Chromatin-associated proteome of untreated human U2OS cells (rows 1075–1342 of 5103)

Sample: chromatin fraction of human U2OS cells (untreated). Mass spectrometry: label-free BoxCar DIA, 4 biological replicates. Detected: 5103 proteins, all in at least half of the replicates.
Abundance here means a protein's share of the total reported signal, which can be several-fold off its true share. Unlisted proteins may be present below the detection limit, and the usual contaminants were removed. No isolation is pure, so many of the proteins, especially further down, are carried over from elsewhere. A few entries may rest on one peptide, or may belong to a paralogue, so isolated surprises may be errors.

| gene | accession | description | abundance (ppm) |
| --- | --- | --- | --- |
| NOL11 | Q9H8H0 | Nucleolar protein 11 | 110 |
| EMC7 | Q9NPA0 | Endoplasmic reticulum membrane protein complex subunit 7 | 100 |
| NDUFS1 | P28331 | NADH-ubiquinone oxidoreductase 75 kDa subunit, mitochondrial | 100 |
| EPRS1 | P07814 | Bifunctional glutamate/proline--tRNA ligase | 100 |
| GNAI3 | P08754 | Guanine nucleotide-binding protein G(i) subunit alpha-3 | 100 |
| ZC3H14 | Q6PJT7 | Zinc finger CCCH domain-containing protein 14 | 100 |
| COX4I1 | P13073 | Cytochrome c oxidase subunit 4 isoform 1, mitochondrial | 100 |
| EHMT2 | Q96KQ7 | Histone-lysine N-methyltransferase EHMT2 | 100 |
| MAP4K4/MINK1/TNIK | O95819 | Mitogen-activated protein kinase kinase kinase kinase 4 | 100 |
| CCNK | O75909 | Cyclin-K | 100 |
| POLR3A/POLR1A | O14802 | DNA-directed RNA polymerase III subunit RPC1 | 100 |
| NSMCE1 | Q8WV22 | Non-structural maintenance of chromosomes element 1 homolog | 100 |
| CGN | Q9P2M7 | Cingulin | 100 |
| ACTG2 | P63267 | Actin, gamma-enteric smooth muscle | 100 |
| WDR12 | Q9GZL7 | Ribosome biogenesis protein WDR12 | 100 |
| DIDO1 | Q9BTC0 | Death-inducer obliterator 1 | 100 |
| PPP1R9B | Q96SB3 | Neurabin-2 | 100 |
| YTHDF3/YTHDF1/YTHDF2 | Q7Z739 | YTH domain-containing family protein 3 | 100 |
| MTA1 | Q13330 | Metastasis-associated protein MTA1 | 100 |
| USP36 | Q9P275 | Ubiquitin carboxyl-terminal hydrolase 36 | 100 |
| EP300/CREBBP | Q09472 | Histone acetyltransferase p300 | 100 |
| SRPK2 | P78362 | SRSF protein kinase 2 | 100 |
| ATP5F1B | P06576 | ATP synthase F(1) complex subunit beta, mitochondrial | 100 |
| STAU1 | O95793 | Double-stranded RNA-binding protein Staufen homolog 1 | 100 |
| ZC3HAV1 | Q7Z2W4 | Zinc finger CCCH-type antiviral protein 1 | 100 |
| HSPE1 | P61604 | 10 kDa heat shock protein, mitochondrial | 100 |
| PSMC4 | P43686 | 26S proteasome regulatory subunit 6B | 100 |
| EIF6 | P56537 | Eukaryotic translation initiation factor 6 | 100 |
| PPIL2 | Q13356 | RING-type E3 ubiquitin-protein ligase PPIL2 | 100 |
| SEPTIN8 | Q92599 | Septin-8 | 100 |
| SRCAP | Q6ZRS2 | Helicase SRCAP | 100 |
| CNOT1 | A5YKK6 | CCR4-NOT transcription complex subunit 1 | 100 |
| CFL2 | Q9Y281 | Cofilin-2 | 100 |
| RNF20 | Q5VTR2 | E3 ubiquitin-protein ligase BRE1A | 100 |
| DNAJB1/DNAJB4 | P25685 | DnaJ homolog subfamily B member 1 | 100 |
| RHOC/RHOA | P08134 | Rho-related GTP-binding protein RhoC | 100 |
| ZNF592 | Q92610 | Zinc finger protein 592 | 100 |
| SMAD3/SMAD2/SMAD1/… | P84022 | Mothers against decapentaplegic homolog 3 | 100 |
| RPS17 | P08708 | Small ribosomal subunit protein eS17 | 100 |
| HMGA1 | P17096 | High mobility group protein HMG-I/HMG-Y | 100 |
| ANP32B | Q92688 | Acidic leucine-rich nuclear phosphoprotein 32 family member B | 100 |
| SART3 | Q15020 | Spliceosome associated factor 3, U4/U6 recycling protein | 100 |
| SEC61B | P60468 | Protein transport protein Sec61 subunit beta | 100 |
| FKBP4 | Q02790 | Peptidyl-prolyl cis-trans isomerase FKBP4 | 100 |
| WDR24 | Q96S15 | GATOR2 complex protein WDR24 | 99 |
| CLPB | Q9H078 | Mitochondrial disaggregase | 99 |
| RPL27 | P61353 | Large ribosomal subunit protein eL27 | 99 |
| YARS2 | Q9Y2Z4 | Tyrosine--tRNA ligase, mitochondrial | 99 |
| MDC1 | Q14676 | Mediator of DNA damage checkpoint protein 1 | 99 |
| TERF1 | P54274 | Telomeric repeat-binding factor 1 | 99 |
| CBX8 | Q9HC52 | Chromobox protein homolog 8 | 99 |
| ARPC5 | O15511 | Actin-related protein 2/3 complex subunit 5 | 99 |
| MKI67 | P46013 | Proliferation marker protein Ki-67 | 99 |
| RING1/RNF2 | Q06587 | E3 ubiquitin-protein ligase RING1 | 99 |
| MRTO4 | Q9UKD2 | mRNA turnover protein 4 homolog | 99 |
| MRPL45 | Q9BRJ2 | Large ribosomal subunit protein mL45 | 98 |
| HLA-B/HLA-A | P01889 | HLA class I histocompatibility antigen, B alpha chain | 98 |
| RBM41 | Q96IZ5 | RNA-binding protein 41 | 98 |
| TNPO2/TNPO1 | O14787 | Transportin-2 | 98 |
| SPIN1 | Q9Y657 | Spindlin-1 | 98 |
| PALS2 | Q9NZW5 | Protein PALS2 | 98 |
| BIN1 | O00499 | Myc box-dependent-interacting protein 1 | 98 |
| RANGAP1 | P46060 | Ran GTPase-activating protein 1 | 98 |
| GTF2H2 | Q13888 | General transcription factor IIH subunit 2 | 98 |
| CNTNAP4 | Q9C0A0 | Contactin-associated protein-like 4 | 98 |
| DOCK7 | Q96N67 | Dedicator of cytokinesis protein 7 | 98 |
| BAZ2B | Q9UIF8 | Bromodomain adjacent to zinc finger domain protein 2B | 98 |
| MRPL17 | Q9NRX2 | Large ribosomal subunit protein bL17m | 98 |
| TFB1M | Q8WVM0 | Dimethyladenosine transferase 1, mitochondrial | 97 |
| GTF3C5 | Q9Y5Q8 | General transcription factor 3C polypeptide 5 | 97 |
| MIS18BP1 | Q6P0N0 | Mis18-binding protein 1 | 97 |
| TRAP1 | Q12931 | Heat shock protein 75 kDa, mitochondrial | 97 |
| EIF4G2 | P78344 | Eukaryotic translation initiation factor 4 gamma 2 | 97 |
| RARS1 | P54136 | Arginine--tRNA ligase, cytoplasmic | 97 |
| ERCC3 | P19447 | General transcription and DNA repair factor IIH helicase/translocase subunit XPB | 97 |
| RAB11B | Q15907 | Ras-related protein Rab-11B | 97 |
| PHF8/KDM2A | Q9UPP1 | Histone lysine demethylase PHF8 | 97 |
| DAP3 | P51398 | Small ribosomal subunit protein mS29 | 97 |
| TASOR2 | Q5VWN6 | Protein TASOR 2 | 96 |
| CENPI | Q92674 | Centromere protein I | 96 |
| CCN1 | O00622 | CCN family member 1 | 96 |
| CSNK2A2 | P19784 | Casein kinase II subunit alpha' | 96 |
| LRRFIP2 | Q9Y608 | Leucine-rich repeat flightless-interacting protein 2 | 96 |
| CENPV | Q7Z7K6 | Centromere protein V | 96 |
| YEATS4 | O95619 | YEATS domain-containing protein 4 | 95 |
| CGAS | Q8N884 | Cyclic GMP-AMP synthase | 95 |
| SYNE2 | Q8WXH0 | Nesprin-2 | 95 |
| ADSL | P30566 | Adenylosuccinate lyase | 95 |
| TCF20 | Q9UGU0 | Transcription factor 20 | 95 |
| NIBAN2 | Q96TA1 | Protein Niban 2 | 95 |
| CUL4B | Q13620 | Cullin-4B | 95 |
| SPCS3 | P61009 | Signal peptidase complex subunit 3 | 95 |
| LCP1/PLS3/PLS1 | P13796 | Plastin-2 | 94 |
| LSM2 | Q9Y333 | U6 snRNA-associated Sm-like protein LSm2 | 94 |
| SNTB2 | Q13425 | Beta-2-syntrophin | 94 |
| MPG | P29372 | DNA-3-methyladenine glycosylase | 94 |
| UQCRFS1 | P47985 | Cytochrome b-c1 complex subunit Rieske, mitochondrial | 94 |
| RNF40 | O75150 | E3 ubiquitin-protein ligase BRE1B | 94 |
| NDC80 | O14777 | Kinetochore protein NDC80 homolog | 94 |
| PSMC3 | P17980 | 26S proteasome regulatory subunit 6A | 93 |
| AIFM1 | O95831 | Apoptosis-inducing factor 1, mitochondrial | 93 |
| MOB4 | Q9Y3A3 | MOB-like protein phocein | 93 |
| RPL7L1 | Q6DKI1 | Ribosomal protein uL30-like | 93 |
| TNPO1 | Q92973 | Transportin-1 | 93 |
| MSH6 | P52701 | DNA mismatch repair protein Msh6 | 93 |
| ZNF512 | Q96ME7 | Zinc finger protein 512 | 93 |
| RPS12 | P25398 | Small ribosomal subunit protein eS12 | 93 |
| TMEM214 | Q6NUQ4 | Transmembrane protein 214 | 93 |
| USP42 | Q9H9J4 | Ubiquitin carboxyl-terminal hydrolase 42 | 93 |
| UBE2N | P61088 | Ubiquitin-conjugating enzyme E2 N | 92 |
| PLK1 | P53350 | Serine/threonine-protein kinase PLK1 | 92 |
| EIF2S3 | P41091 | Eukaryotic translation initiation factor 2 subunit 3 | 92 |
| MTHFD1L | Q6UB35 | Monofunctional C1-tetrahydrofolate synthase, mitochondrial | 92 |
| SUMO1 | P63165 | Small ubiquitin-related modifier 1 | 92 |
| RPRD1B | Q9NQG5 | Regulation of nuclear pre-mRNA domain-containing protein 1B | 92 |
| CALD1 | Q05682 | Caldesmon | 92 |
| ACADVL | P49748 | Very long-chain specific acyl-CoA dehydrogenase, mitochondrial | 92 |
| NUP42 | O15504 | Nucleoporin NUP42 | 92 |
| EXOSC1 | Q9Y3B2 | Exosome complex component CSL4 | 92 |
| NDUFA4 | O00483 | Cytochrome c oxidase subunit NDUFA4 | 92 |
| RSRC2 | Q7L4I2 | Arginine/serine-rich coiled-coil protein 2 | 91 |
| CENPB | P07199 | Major centromere autoantigen B | 91 |
| STUB1 | Q9UNE7 | E3 ubiquitin-protein ligase CHIP | 91 |
| INTS10 | Q9NVR2 | Integrator complex subunit 10 | 91 |
| IGF2BP3/IGF2BP2 | O00425 | Insulin-like growth factor 2 mRNA-binding protein 3 | 91 |
| SF3B4 | Q15427 | Splicing factor 3B subunit 4 | 91 |
| KAT6A | Q92794 | Histone acetyltransferase KAT6A | 91 |
| AURKA/AURKB/AURKC | O14965 | Aurora kinase A | 91 |
| SIPA1 | Q96FS4 | Signal-induced proliferation-associated protein 1 | 91 |
| LDHA | P00338 | L-lactate dehydrogenase A chain | 90 |
| YWHAZ | P63104 | 14-3-3 protein zeta/delta | 90 |
| EHD4 | Q9H223 | EH domain-containing protein 4 | 90 |
| ABI1 | Q8IZP0 | Abl interactor 1 | 90 |
| PIP5K1A | Q99755 | Phosphatidylinositol 4-phosphate 5-kinase type-1 alpha | 90 |
| PDLIM2 | Q96JY6 | PDZ and LIM domain protein 2 | 90 |
| HAS1 | Q92839 | Hyaluronan synthase 1 | 90 |
| DYNC1I2 | Q13409 | Cytoplasmic dynein 1 intermediate chain 2 | 90 |
| POFUT1 | Q9H488 | GDP-fucose protein O-fucosyltransferase 1 | 90 |
| NT5DC2 | Q9H857 | 5'-nucleotidase domain-containing protein 2 | 90 |
| SLC2A1 | P11166 | Solute carrier family 2, facilitated glucose transporter member 1 | 90 |
| SETD2 | Q9BYW2 | Histone-lysine N-methyltransferase SETD2 | 90 |
| TXNDC12 | O95881 | Thioredoxin domain-containing protein 12 | 90 |
| ZFPL1 | O95159 | Zinc finger protein-like 1 | 89 |
| PDF | Q9HBH1 | Peptide deformylase, mitochondrial | 89 |
| INO80E | Q8NBZ0 | INO80 complex subunit E | 89 |
| PSMA1 | P25786 | Proteasome subunit alpha type-1 | 89 |
| HADH | Q16836 | Hydroxyacyl-coenzyme A dehydrogenase, mitochondrial | 89 |
| HADHA | P40939 | Trifunctional enzyme subunit alpha, mitochondrial | 89 |
| ARID4A | P29374 | AT-rich interactive domain-containing protein 4A | 89 |
| ADGB | Q8N7X0 | Androglobin | 89 |
| DSG2 | Q14126 | Desmoglein-2 | 89 |
| MORC2 | Q9Y6X9 | ATPase MORC2 | 89 |
| MYH10/MYH11 | P35580 | Myosin-10 | 89 |
| NDUFS7 | O75251 | NADH dehydrogenase [ubiquinone] iron-sulfur protein 7, mitochondrial | 89 |
| KIF5B | P33176 | Kinesin-1 heavy chain | 88 |
| EIF1AX | P47813 | Eukaryotic translation initiation factor 1A, X-chromosomal | 88 |
| RAB5A/RAB5C/RAB5B | P20339 | Ras-related protein Rab-5A | 88 |
| RPLP2 | P05387 | Large ribosomal subunit protein P2 | 88 |
| EPS8L2 | Q9H6S3 | Epidermal growth factor receptor kinase substrate 8-like protein 2 | 88 |
| YAP1 | P46937 | Transcriptional coactivator YAP1 | 88 |
| CALU | O43852 | Calumenin | 88 |
| SRP68 | Q9UHB9 | Signal recognition particle subunit SRP68 | 88 |
| EIF3I | Q13347 | Eukaryotic translation initiation factor 3 subunit I | 88 |
| TRMT10C | Q7L0Y3 | tRNA methyltransferase 10 homolog C | 88 |
| MRPL22 | Q9NWU5 | Large ribosomal subunit protein uL22m | 88 |
| DHX38 | Q92620 | Pre-mRNA-splicing factor ATP-dependent RNA helicase PRP16 | 87 |
| MGA | Q8IWI9 | MAX gene-associated protein | 87 |
| SNAP23 | O00161 | Synaptosomal-associated protein 23 | 87 |
| PHF3 | Q92576 | PHD finger protein 3 | 87 |
| EXOC4 | Q96A65 | Exocyst complex component 4 | 87 |
| MAK16 | Q9BXY0 | Protein MAK16 homolog | 87 |
| RCOR3/RCOR1 | Q9P2K3 | REST corepressor 3 | 87 |
| SCCPDH | Q8NBX0 | Saccharopine dehydrogenase-like oxidoreductase | 87 |
| SORBS3 | O60504 | Vinexin | 87 |
| RPS15 | P62841 | Small ribosomal subunit protein uS19 | 87 |
| NVL | O15381 | Nuclear valosin-containing protein-like | 86 |
| ARF6 | P62330 | ADP-ribosylation factor 6 | 86 |
| DNAJC13 | O75165 | DnaJ homolog subfamily C member 13 | 86 |
| PHLDB2 | Q86SQ0 | Pleckstrin homology-like domain family B member 2 | 86 |
| FAHD1 | Q6P587 | Oxaloacetate tautomerase FAHD1, mitochondrial | 86 |
| BUD23 | O43709 | 18S rRNA (guanine-N(7))-methyltransferase | 86 |
| ACSL3 | O95573 | Fatty acid CoA ligase Acsl3 | 86 |
| ZNF280C | Q8ND82 | Zinc finger protein 280C | 86 |
| ITSN1 | Q15811 | Intersectin-1 | 86 |
| MBD1 | Q9UIS9 | Methyl-CpG-binding domain protein 1 | 85 |
| ZNF671 | Q8TAW3 | Zinc finger protein 671 | 85 |
| MRPL38 | Q96DV4 | Large ribosomal subunit protein mL38 | 85 |
| FAM50A | Q14320 | Protein FAM50A | 85 |
| RPL21 | P46778 | Large ribosomal subunit protein eL21 | 85 |
| POLDIP2 | Q9Y2S7 | Polymerase delta-interacting protein 2 | 85 |
| SENP3 | Q9H4L4 | Sentrin-specific protease 3 | 85 |
| TAF5 | Q15542 | Transcription initiation factor TFIID subunit 5 | 84 |
| SEPTIN5 | Q99719 | Septin-5 | 84 |
| CDC16 | Q13042 | Cell division cycle protein 16 homolog | 84 |
| SETMAR | Q53H47 | Histone-lysine N-methyltransferase SETMAR | 84 |
| CYC1 | P08574 | Cytochrome c1, heme protein, mitochondrial | 84 |
| SP100/SP140L | P23497 | Nuclear autoantigen Sp-100 | 84 |
| TCEA1 | P23193 | Transcription elongation factor A protein 1 | 84 |
| MYO3B | Q8WXR4 | Myosin-IIIb | 83 |
| EDIL3 | O43854 | EGF-like repeat and discoidin I-like domain-containing protein 3 | 83 |
| AP1S1 | P61966 | AP-1 complex subunit sigma-1A | 83 |
| ACTR1B/ACTR1A | P42025 | Beta-centractin | 83 |
| BABAM2 | Q9NXR7 | BRISC and BRCA1-A complex member 2 | 83 |
| NSA2 | O95478 | Ribosome biogenesis protein NSA2 homolog | 83 |
| ROCK2/ROCK1 | O75116 | Rho-associated protein kinase 2 | 83 |
| HTATSF1 | O43719 | 17S U2 SnRNP complex component HTATSF1 | 83 |
| IGF2R | P11717 | Cation-independent mannose-6-phosphate receptor | 83 |
| NOL8 | Q76FK4 | Nucleolar protein 8 | 83 |
| MRPS7 | Q9Y2R9 | Small ribosomal subunit protein uS7m | 83 |
| SPC24 | K7EJH0 | Isoform of Q8NBT2, Kinetochore protein Spc24 | 83 |
| MORF4L1 | Q9UBU8 | Mortality factor 4-like protein 1 | 83 |
| DHCR24 | Q15392 | Delta(24)-sterol reductase | 83 |
| RPS10 | P46783 | Small ribosomal subunit protein eS10 | 82 |
| RBMX2 | Q9Y388 | RNA-binding motif protein, X-linked 2 | 82 |
| SMPD4 | Q9NXE4 | Sphingomyelin phosphodiesterase 4 | 82 |
| EMC1 | Q8N766 | ER membrane protein complex subunit 1 | 82 |
| DNAJA3 | Q96EY1 | DnaJ homolog subfamily A member 3, mitochondrial | 82 |
| NIFK | Q9BYG3 | MKI67 FHA domain-interacting nucleolar phosphoprotein | 82 |
| ACADM | P11310 | Medium-chain specific acyl-CoA dehydrogenase, mitochondrial | 82 |
| KIF20A | O95235 | Kinesin-like protein KIF20A | 81 |
| NSMCE3 | Q96MG7 | Non-structural maintenance of chromosomes element 3 homolog | 81 |
| MED14 | O60244 | Mediator of RNA polymerase II transcription subunit 14 | 81 |
| PKM | P14618 | Pyruvate kinase PKM | 81 |
| AP1G1 | O43747 | AP-1 complex subunit gamma-1 | 81 |
| COL5A1 | P20908 | Collagen alpha-1(V) chain | 81 |
| ZNF316 | A6NFI3 | Zinc finger protein 316 | 81 |
| TMOD1/TMOD3 | P28289 | Tropomodulin-1 | 81 |
| KIF22 | Q14807 | Kinesin-like protein KIF22 | 81 |
| KAT5 | Q92993 | Histone acetyltransferase KAT5 | 81 |
| CD2BP2 | O95400 | CD2 antigen cytoplasmic tail-binding protein 2 | 81 |
| NECAP2 | Q9NVZ3 | Adaptin ear-binding coat-associated protein 2 | 81 |
| MRPL46 | Q9H2W6 | Large ribosomal subunit protein mL46 | 81 |
| ZCCHC10 | Q8TBK6 | Zinc finger CCHC domain-containing protein 10 | 81 |
| APMAP | Q9HDC9 | Adipocyte plasma membrane-associated protein | 81 |
| PA2G4 | Q9UQ80 | Proliferation-associated protein 2G4 | 81 |
| BCKDHB | P21953 | 2-oxoisovalerate dehydrogenase subunit beta, mitochondrial | 81 |
| AMPD2 | Q01433 | AMP deaminase 2 | 81 |
| SNRNP27 | Q8WVK2 | U4/U6.U5 small nuclear ribonucleoprotein 27 kDa protein | 81 |
| ABCD3 | P28288 | ATP-binding cassette sub-family D member 3 | 81 |
| HSPA4L | O95757 | Heat shock 70 kDa protein 4L | 81 |
| SIPA1L1 | O43166 | Signal-induced proliferation-associated 1-like protein 1 | 81 |
| MRPS27 | Q92552 | Small ribosomal subunit protein mS27 | 80 |
| LSR | Q86X29 | Lipolysis-stimulated lipoprotein receptor | 80 |
| ABCC1 | P33527 | Multidrug resistance-associated protein 1 | 80 |
| ANAPC4 | Q9UJX5 | Anaphase-promoting complex subunit 4 | 80 |
| DBNL | Q9UJU6 | Drebrin-like protein | 80 |
| CTSA | P10619 | Lysosomal protective protein | 80 |
| HIRA | P54198 | Protein HIRA | 80 |
| BCL11A | A0A2R8Y7W4 | Isoform of Q9H165, B-cell lymphoma/leukemia 11A | 80 |
| PNPT1 | Q8TCS8 | Polyribonucleotide nucleotidyltransferase 1, mitochondrial | 80 |
| ZFP91 | Q96JP5 | E3 ubiquitin-protein ligase ZFP91 | 80 |
| RRBP1 | Q9P2E9 | Ribosome-binding protein 1 | 80 |
| MTHFD1 | P11586 | C-1-tetrahydrofolate synthase, cytoplasmic | 80 |
| RPL31 | P62899 | Large ribosomal subunit protein eL31 | 79 |
| NKAPD1 | Q6ZUT1 | Uncharacterized protein NKAPD1 | 79 |
| PCGF6 | Q9BYE7 | Polycomb group RING finger protein 6 | 79 |
| COL4A2 | P08572 | Collagen alpha-2(IV) chain | 79 |
| SNX9 | Q9Y5X1 | Sorting nexin-9 | 79 |
| NUP62 | P37198 | Nuclear pore glycoprotein p62 | 79 |
| JADE3 | Q92613 | Protein Jade-3 | 79 |
| WDR5 | P61964 | WD repeat-containing protein 5 | 79 |
| BRD3 | Q15059 | Bromodomain-containing protein 3 | 79 |
| GSK3B | P49841 | Glycogen synthase kinase-3 beta | 79 |
| GOLGB1 | Q14789 | Golgin subfamily B member 1 | 79 |
| SNRPD3 | P62318 | Small nuclear ribonucleoprotein Sm D3 | 79 |
| OIP5 | O43482 | Protein Mis18-beta | 78 |
| ST13 | P50502 | Hsc70-interacting protein | 78 |
| EIF3M | Q7L2H7 | Eukaryotic translation initiation factor 3 subunit M | 78 |